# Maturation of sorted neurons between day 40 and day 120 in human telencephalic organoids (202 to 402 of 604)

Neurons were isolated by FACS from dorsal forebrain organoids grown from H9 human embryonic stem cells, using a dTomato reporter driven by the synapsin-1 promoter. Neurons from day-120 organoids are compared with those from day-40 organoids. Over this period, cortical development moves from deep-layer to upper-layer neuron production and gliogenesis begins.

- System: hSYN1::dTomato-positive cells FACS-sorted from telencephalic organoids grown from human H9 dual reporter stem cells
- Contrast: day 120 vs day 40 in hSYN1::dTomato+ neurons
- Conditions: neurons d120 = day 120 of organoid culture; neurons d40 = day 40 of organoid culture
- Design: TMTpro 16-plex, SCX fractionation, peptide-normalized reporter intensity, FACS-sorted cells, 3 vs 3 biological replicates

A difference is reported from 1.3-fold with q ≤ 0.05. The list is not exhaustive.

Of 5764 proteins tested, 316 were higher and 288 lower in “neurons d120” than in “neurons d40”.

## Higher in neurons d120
{"symbol": "NR2C2AP", "protein": "Nuclear receptor 2C2-associated protein", "fold": "1.7×"}
{"symbol": "PRDM16", "protein": "Histone-lysine N-methyltransferase PRDM16", "fold": "1.7×"}
{"symbol": "BLVRA", "protein": "Biliverdin reductase A", "fold": "1.7×"}
{"symbol": "EZR", "protein": "Ezrin", "fold": "1.7×"}
{"symbol": "FABP5", "protein": "Fatty acid-binding protein 5", "fold": "1.7×"}
{"symbol": "CAPG", "protein": "Macrophage-capping protein", "fold": "1.7×"}
{"symbol": "GSN", "protein": "Gelsolin", "fold": "1.7×"}
{"symbol": "PDE1C", "protein": "Dual specificity calcium/calmodulin-dependent 3',5'-cyclic nucleotide phosphodiesterase 1C", "fold": "1.7×"}
{"symbol": "TXNIP", "protein": "Thioredoxin-interacting protein", "fold": "1.7×"}
{"symbol": "ZNF608", "protein": "Zinc finger protein 608", "fold": "1.7×"}
{"symbol": "MTFR1", "protein": "Mitochondrial fission regulator 1", "fold": "1.7×"}
{"symbol": "GGH", "protein": "Gamma-glutamyl hydrolase", "fold": "1.7×"}
{"symbol": "PDK1", "protein": "[Pyruvate dehydrogenase (acetyl-transferring)] kinase isozyme 1, mitochondrial", "fold": "1.6×"}
{"symbol": "PIP4K2C", "protein": "Phosphatidylinositol 5-phosphate 4-kinase type-2 gamma", "fold": "1.6×"}
{"symbol": "TCF12", "protein": "Transcription factor 12", "fold": "1.6×"}
{"symbol": "HPRT1", "protein": "Hypoxanthine-guanine phosphoribosyltransferase", "fold": "1.6×"}
{"symbol": "DDAH2", "protein": "Putative hydrolase DDAH2", "fold": "1.6×"}
{"symbol": "FAM107B", "protein": "Protein FAM107B", "fold": "1.6×"}
{"symbol": "PLCB1", "protein": "1-phosphatidylinositol 4,5-bisphosphate phosphodiesterase beta-1", "fold": "1.6×"}
{"symbol": "ARPP21", "protein": "cAMP-regulated phosphoprotein 21", "fold": "1.6×"}
{"symbol": "EML1", "protein": "Echinoderm microtubule-associated protein-like 1", "fold": "1.6×"}
{"symbol": "HK1", "protein": "Hexokinase-1", "fold": "1.6×"}
{"symbol": "FAM120C", "protein": "Constitutive coactivator of PPAR-gamma-like protein 2", "fold": "1.6×"}
{"symbol": "CRTAP", "protein": "Cartilage-associated protein", "fold": "1.6×"}
{"symbol": "PRCP", "protein": "Lysosomal Pro-X carboxypeptidase", "fold": "1.6×"}
{"symbol": "SORBS3", "protein": "Vinexin", "fold": "1.6×"}
{"symbol": "NRBP2", "protein": "Nuclear receptor-binding protein 2", "fold": "1.6×"}
{"symbol": "ADRA2A", "protein": "Alpha-2A adrenergic receptor", "fold": "1.6×"}
{"symbol": "VPS37B", "protein": "Vacuolar protein sorting-associated protein 37B", "fold": "1.6×"}
{"symbol": "GNPDA2", "protein": "Glucosamine-6-phosphate deaminase 2", "fold": "1.6×"}
{"symbol": "VGLL4", "protein": "Transcription cofactor vestigial-like protein 4", "fold": "1.6×"}
{"symbol": "KCTD6", "protein": "BTB/POZ domain-containing protein KCTD6", "fold": "1.6×"}
{"symbol": "ACADS", "protein": "Short-chain specific acyl-CoA dehydrogenase, mitochondrial", "fold": "1.6×"}
{"symbol": "ALDH3A2", "protein": "Aldehyde dehydrogenase family 3 member A2", "fold": "1.6×"}
{"symbol": "CHMP2B", "protein": "Charged multivesicular body protein 2b", "fold": "1.6×"}
{"symbol": "PNMA2", "protein": "Paraneoplastic antigen Ma2", "fold": "1.6×"}
{"symbol": "POLR3B", "protein": "DNA-directed RNA polymerase III subunit RPC2", "fold": "1.5×"}
{"symbol": "VDAC3", "protein": "Non-selective voltage-gated ion channel VDAC3", "fold": "1.5×"}
{"symbol": "TEX2", "protein": "Testis-expressed protein 2", "fold": "1.5×"}
{"symbol": "PPP2R5A", "protein": "Serine/threonine-protein phosphatase 2A 56 kDa regulatory subunit alpha isoform", "fold": "1.5×"}
{"symbol": "IQGAP2", "protein": "Ras GTPase-activating-like protein IQGAP2", "fold": "1.5×"}
{"symbol": "FYN", "protein": "Tyrosine-protein kinase Fyn", "fold": "1.5×"}
{"symbol": "PREX1", "protein": "Phosphatidylinositol 3,4,5-trisphosphate-dependent Rac exchanger 1 protein", "fold": "1.5×"}
{"symbol": "TMEM230", "protein": "Transmembrane protein 230", "fold": "1.5×"}
{"symbol": "LPCAT3", "protein": "Lysophospholipid acyltransferase 5", "fold": "1.5×"}
{"symbol": "AFAP1", "protein": "Actin filament-associated protein 1", "fold": "1.5×"}
{"symbol": "BLVRB", "protein": "Flavin reductase (NADPH)", "fold": "1.5×"}
{"symbol": "MYO1C", "protein": "Unconventional myosin-Ic", "fold": "1.5×"}
{"symbol": "INSM1", "protein": "Insulinoma-associated protein 1", "fold": "1.5×"}
{"symbol": "ALDH9A1", "protein": "4-trimethylaminobutyraldehyde dehydrogenase", "fold": "1.5×"}
{"symbol": "TWF2", "protein": "Twinfilin-2", "fold": "1.5×"}
{"symbol": "NMT2", "protein": "Glycylpeptide N-tetradecanoyltransferase 2", "fold": "1.5×"}
{"symbol": "PRKX", "protein": "cAMP-dependent protein kinase catalytic subunit PRKX", "fold": "1.5×"}
{"symbol": "CTNNA1", "protein": "Catenin alpha-1", "fold": "1.5×"}
{"symbol": "LGALS3", "protein": "Galectin-3", "fold": "1.5×"}
{"symbol": "SELENBP1", "protein": "Methanethiol oxidase", "fold": "1.5×"}
{"symbol": "NIPSNAP3A", "protein": "Protein NipSnap homolog 3A", "fold": "1.5×"}
{"symbol": "GUSB", "protein": "Beta-glucuronidase", "fold": "1.5×"}
{"symbol": "PRDM8", "protein": "PR domain zinc finger protein 8", "fold": "1.5×"}
{"symbol": "SOS1", "protein": "Son of sevenless homolog 1", "fold": "1.5×"}
{"symbol": "TTC9", "protein": "Tetratricopeptide repeat protein 9A", "fold": "1.5×"}
{"symbol": "RNH1", "protein": "Ribonuclease inhibitor", "fold": "1.5×"}
{"symbol": "FAM110B", "protein": "Protein FAM110B", "fold": "1.5×"}
{"symbol": "GMFB", "protein": "Glia maturation factor beta", "fold": "1.5×"}
{"symbol": "NADK2", "protein": "NAD kinase 2, mitochondrial", "fold": "1.5×"}
{"symbol": "NAPRT", "protein": "Nicotinate phosphoribosyltransferase", "fold": "1.5×"}
{"symbol": "ACOX1", "protein": "Peroxisomal acyl-coenzyme A oxidase 1", "fold": "1.5×"}
{"symbol": "BAG3", "protein": "BAG family molecular chaperone regulator 3", "fold": "1.5×"}
{"symbol": "AGPAT3", "protein": "1-acyl-sn-glycerol-3-phosphate acyltransferase gamma", "fold": "1.5×"}
{"symbol": "GSTT1", "protein": "Glutathione S-transferase theta-1", "fold": "1.5×"}
{"symbol": "POGLUT3", "protein": "Protein O-glucosyltransferase 3", "fold": "1.5×"}
{"symbol": "FUCA2", "protein": "Plasma alpha-L-fucosidase", "fold": "1.5×"}
{"symbol": "AGA", "protein": "N(4)-(beta-N-acetylglucosaminyl)-L-asparaginase", "fold": "1.5×"}
{"symbol": "PGAM1", "protein": "Phosphoglycerate mutase 1", "fold": "1.5×"}
{"symbol": "TNIK", "protein": "TRAF2 and NCK-interacting protein kinase", "fold": "1.5×"}
{"symbol": "MECP2", "protein": "Methyl-CpG-binding protein 2", "fold": "1.5×"}
{"symbol": "CUTC", "protein": "Copper homeostasis protein cutC homolog", "fold": "1.5×"}
{"symbol": "PIR", "protein": "Pirin", "fold": "1.5×"}
{"symbol": "MPP1", "protein": "55 kDa erythrocyte membrane protein", "fold": "1.5×"}
{"symbol": "TLE3", "protein": "Transducin-like enhancer protein 3", "fold": "1.5×"}
{"symbol": "PGK1", "protein": "Phosphoglycerate kinase 1", "fold": "1.5×"}
{"symbol": "CAMK2B", "protein": "Calcium/calmodulin-dependent protein kinase type II subunit beta", "fold": "1.5×"}
{"symbol": "MICAL3", "protein": "[F-actin]-monooxygenase MICAL3", "fold": "1.5×"}
{"symbol": "PDXK", "protein": "Pyridoxal kinase", "fold": "1.5×"}
{"symbol": "SFXN3", "protein": "Sideroflexin-3", "fold": "1.5×"}
{"symbol": "TDRD7", "protein": "Tudor domain-containing protein 7", "fold": "1.5×"}
{"symbol": "TRIM9", "protein": "E3 ubiquitin-protein ligase TRIM9", "fold": "1.5×"}
{"symbol": "CD81", "protein": "CD81 antigen", "fold": "1.5×"}
{"symbol": "CDK19", "protein": "Cyclin-dependent kinase 19", "fold": "1.5×"}
{"symbol": "NOL3", "protein": "Nucleolar protein 3", "fold": "1.5×"}
{"symbol": "CCDC43", "protein": "Coiled-coil domain-containing protein 43", "fold": "1.5×"}
{"symbol": "PGK2", "protein": "Phosphoglycerate kinase 2", "fold": "1.5×"}
{"symbol": "BSG", "protein": "Basigin", "fold": "1.5×"}
{"symbol": "CZIB", "protein": "CXXC motif containing zinc binding protein", "fold": "1.5×"}
{"symbol": "NCOA1", "protein": "Nuclear receptor coactivator 1", "fold": "1.5×"}
{"symbol": "TEX264", "protein": "Testis-expressed protein 264", "fold": "1.5×"}
{"symbol": "CBR1", "protein": "Carbonyl reductase [NADPH] 1", "fold": "1.5×"}
{"symbol": "RNF169", "protein": "E3 ubiquitin-protein ligase RNF169", "fold": "1.5×"}
{"symbol": "PMM2", "protein": "Phosphomannomutase 2", "fold": "1.4×"}
{"symbol": "NACC1", "protein": "Nucleus accumbens-associated protein 1", "fold": "1.4×"}

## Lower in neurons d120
{"symbol": "BIN1", "name": "Myc box-dependent-interacting protein 1", "fold": "1.6×"}
{"symbol": "CBX5", "name": "Chromobox protein homolog 5", "fold": "1.6×"}
{"symbol": "SPTBN2", "name": "Spectrin beta chain, non-erythrocytic 2", "fold": "1.6×"}
{"symbol": "CHD7", "name": "Chromodomain-helicase-DNA-binding protein 7", "fold": "1.6×"}
{"symbol": "ACSL4", "name": "Long-chain-fatty-acid--CoA ligase 4", "fold": "1.6×"}
{"symbol": "ACLY", "name": "ATP-citrate synthase", "fold": "1.6×"}
{"symbol": "MAP1A", "name": "Microtubule-associated protein 1A", "fold": "1.6×"}
{"symbol": "SH3RF1", "name": "E3 ubiquitin-protein ligase SH3RF1", "fold": "1.6×"}
{"symbol": "FEZF2", "name": "Fez family zinc finger protein 2", "fold": "1.6×"}
{"symbol": "LDB1", "name": "LIM domain-binding protein 1", "fold": "1.6×"}
{"symbol": "RASAL2", "name": "Ras GTPase-activating protein nGAP", "fold": "1.6×"}
{"symbol": "CYP51A1", "name": "Lanosterol 14-alpha demethylase", "fold": "1.6×"}
{"symbol": "UBN2", "name": "Ubinuclein-2", "fold": "1.6×"}
{"symbol": "PRKACB", "name": "cAMP-dependent protein kinase catalytic subunit beta", "fold": "1.6×"}
{"symbol": "SNCA", "name": "Alpha-synuclein", "fold": "1.6×"}
{"symbol": "KIDINS220", "name": "Kinase D-interacting substrate of 220 kDa", "fold": "1.6×"}
{"symbol": "CYGB", "name": "Cytoglobin", "fold": "1.6×"}
{"symbol": "LRCH2", "name": "Leucine-rich repeat and calponin homology domain-containing protein 2", "fold": "1.6×"}
{"symbol": "SPCS3", "name": "Signal peptidase complex subunit 3", "fold": "1.6×"}
{"symbol": "SEPTIN6", "name": "Septin-6", "fold": "1.6×"}
{"symbol": "NACAD", "name": "NAC-alpha domain-containing protein 1", "fold": "1.6×"}
{"symbol": "RADX", "name": "RPA-related protein RADX", "fold": "1.6×"}
{"symbol": "PEG10", "name": "Retrotransposon-derived protein PEG10", "fold": "1.6×"}
{"symbol": "NSG2", "name": "Neuronal vesicle trafficking-associated protein 2", "fold": "1.6×"}
{"symbol": "MPP2", "name": "MAGUK p55 subfamily member 2", "fold": "1.5×"}
{"symbol": "AHCYL2", "name": "Adenosylhomocysteinase 3", "fold": "1.5×"}
{"symbol": "L1CAM", "name": "Neural cell adhesion molecule L1", "fold": "1.5×"}
{"symbol": "RAD54L2", "name": "Helicase ARIP4", "fold": "1.5×"}
{"symbol": "GDPD1", "name": "Lysophospholipase D GDPD1", "fold": "1.5×"}
{"symbol": "ATP1A3", "name": "Sodium/potassium-transporting ATPase subunit alpha-3", "fold": "1.5×"}
{"symbol": "PPM1E", "name": "Protein phosphatase 1E", "fold": "1.5×"}
{"symbol": "BZW2", "name": "eIF5-mimic protein 1", "fold": "1.5×"}
{"symbol": "TTC33", "name": "Tetratricopeptide repeat protein 33", "fold": "1.5×"}
{"symbol": "TMED8", "name": "Protein TMED8", "fold": "1.5×"}
{"symbol": "FDPS", "name": "Farnesyl pyrophosphate synthase", "fold": "1.5×"}
{"symbol": "EMX2", "name": "Homeobox protein EMX2", "fold": "1.5×"}
{"symbol": "CHORDC1", "name": "Cysteine and histidine-rich domain-containing protein 1", "fold": "1.5×"}
{"symbol": "DTNA", "name": "Dystrobrevin alpha", "fold": "1.5×"}
{"symbol": "USP22", "name": "Ubiquitin carboxyl-terminal hydrolase 22", "fold": "1.5×"}
{"symbol": "DHCR7", "name": "7-dehydrocholesterol reductase", "fold": "1.5×"}
{"symbol": "PPDPF", "name": "Pancreatic progenitor cell differentiation and proliferation factor", "fold": "1.5×"}
{"symbol": "NAPB", "name": "Beta-soluble NSF attachment protein", "fold": "1.5×"}
{"symbol": "CMIP", "name": "C-Maf-inducing protein", "fold": "1.5×"}
{"symbol": "AKAP9", "name": "A-kinase anchor protein 9", "fold": "1.5×"}
{"symbol": "KIAA0319L", "name": "Dyslexia-associated protein KIAA0319-like protein", "fold": "1.5×"}
{"symbol": "PDE4DIP", "name": "Myomegalin", "fold": "1.5×"}
{"symbol": "PRKAR2A", "name": "cAMP-dependent protein kinase type II-alpha regulatory subunit", "fold": "1.5×"}
{"symbol": "FASN", "name": "Fatty acid synthase", "fold": "1.5×"}
{"symbol": "ANKMY2", "name": "Ankyrin repeat and MYND domain-containing protein 2", "fold": "1.5×"}
{"symbol": "MINPP1", "name": "Multiple inositol polyphosphate phosphatase 1", "fold": "1.5×"}
{"symbol": "DLG5", "name": "Disks large homolog 5", "fold": "1.5×"}
{"symbol": "TUSC3", "name": "Dolichyl-diphosphooligosaccharide--protein glycosyltransferase subunit TUSC3", "fold": "1.5×"}
{"symbol": "KLC4", "name": "Kinesin light chain 4", "fold": "1.5×"}
{"symbol": "DPF1", "name": "Zinc finger protein neuro-d4", "fold": "1.5×"}
{"symbol": "SPCS2", "name": "Signal peptidase complex subunit 2", "fold": "1.5×"}
{"symbol": "CASP3", "name": "Caspase-3", "fold": "1.5×"}
{"symbol": "PPM1B", "name": "Protein phosphatase 1B", "fold": "1.5×"}
{"symbol": "IQSEC1", "name": "IQ motif and SEC7 domain-containing protein 1", "fold": "1.5×"}
{"symbol": "TAGLN3", "name": "Transgelin-3", "fold": "1.5×"}
{"symbol": "HSD17B7", "name": "3-keto-steroid reductase/17-beta-hydroxysteroid dehydrogenase 7", "fold": "1.5×"}
{"symbol": "POLE4", "name": "DNA polymerase epsilon subunit 4", "fold": "1.5×"}
{"symbol": "CLGN", "name": "Calmegin", "fold": "1.5×"}
{"symbol": "GLUL", "name": "Glutamine synthetase", "fold": "1.5×"}
{"symbol": "TXLNA", "name": "Alpha-taxilin", "fold": "1.5×"}
{"symbol": "ERO1A", "name": "ERO1-like protein alpha", "fold": "1.5×"}
{"symbol": "ARHGAP12", "name": "Rho GTPase-activating protein 12", "fold": "1.5×"}
{"symbol": "SPTAN1", "name": "Spectrin alpha chain, non-erythrocytic 1", "fold": "1.5×"}
{"symbol": "IARS1", "name": "Isoleucine--tRNA ligase, cytoplasmic", "fold": "1.5×"}
{"symbol": "CBX6", "name": "Chromobox protein homolog 6", "fold": "1.5×"}
{"symbol": "BAZ2A", "name": "Bromodomain adjacent to zinc finger domain protein 2A", "fold": "1.5×"}
{"symbol": "TRIM67", "name": "Tripartite motif-containing protein 67", "fold": "1.5×"}
{"symbol": "PTPN1", "name": "Tyrosine-protein phosphatase non-receptor type 1", "fold": "1.5×"}
{"symbol": "HACD3", "name": "Very-long-chain (3R)-3-hydroxyacyl-CoA dehydratase 3", "fold": "1.5×"}
{"symbol": "DPCD", "name": "Protein DPCD", "fold": "1.5×"}
{"symbol": "DCLK1", "name": "Serine/threonine-protein kinase DCLK1", "fold": "1.5×"}
{"symbol": "TP53I11", "name": "Tumor protein p53-inducible protein 11", "fold": "1.5×"}
{"symbol": "UBE2J1", "name": "Ubiquitin-conjugating enzyme E2 J1", "fold": "1.5×"}
{"symbol": "CERS1", "name": "Ceramide synthase 1", "fold": "1.5×"}
{"symbol": "TM7SF2", "name": "Delta(14)-sterol reductase TM7SF2", "fold": "1.5×"}
{"symbol": "SCD5", "name": "Stearoyl-CoA desaturase 5", "fold": "1.5×"}
{"symbol": "VGF", "name": "Neurosecretory protein VGF", "fold": "1.4×"}
{"symbol": "SH3GLB1", "name": "Endophilin-B1", "fold": "1.4×"}
{"symbol": "MAPRE3", "name": "Microtubule-associated protein RP/EB family member 3", "fold": "1.4×"}
{"symbol": "REM2", "name": "GTP-binding protein REM 2", "fold": "1.4×"}
{"symbol": "GDAP1L1", "name": "Ganglioside-induced differentiation-associated protein 1-like 1", "fold": "1.4×"}
{"symbol": "NCOA2", "name": "Nuclear receptor coactivator 2", "fold": "1.4×"}
{"symbol": "RHBDD2", "name": "Rhomboid domain-containing protein 2", "fold": "1.4×"}
{"symbol": "METTL14", "name": "N(6)-adenosine-methyltransferase non-catalytic subunit METTL14", "fold": "1.4×"}
{"symbol": "TP53BP1", "name": "TP53-binding protein 1", "fold": "1.4×"}
{"symbol": "PHF12", "name": "PHD finger protein 12", "fold": "1.4×"}
{"symbol": "KLF12", "name": "Krueppel-like factor 12", "fold": "1.4×"}
{"symbol": "APBA1", "name": "Amyloid-beta A4 precursor protein-binding family A member 1", "fold": "1.4×"}
{"symbol": "RPL29", "name": "Large ribosomal subunit protein eL29", "fold": "1.4×"}
{"symbol": "RALYL", "name": "RNA-binding Raly-like protein", "fold": "1.4×"}
{"symbol": "SNAP91", "name": "Clathrin coat assembly protein AP180", "fold": "1.4×"}
{"symbol": "TMEM30A", "name": "Cell cycle control protein 50A", "fold": "1.4×"}
{"symbol": "TPPP", "name": "Tubulin polymerization-promoting protein", "fold": "1.4×"}
{"symbol": "RCN1", "name": "Reticulocalbin-1", "fold": "1.4×"}
{"symbol": "SCLY", "name": "Selenocysteine lyase", "fold": "1.4×"}
{"symbol": "GSTA4", "name": "Glutathione S-transferase A4", "fold": "1.4×"}
{"symbol": "CAND2", "name": "Cullin-associated NEDD8-dissociated protein 2", "fold": "1.4×"}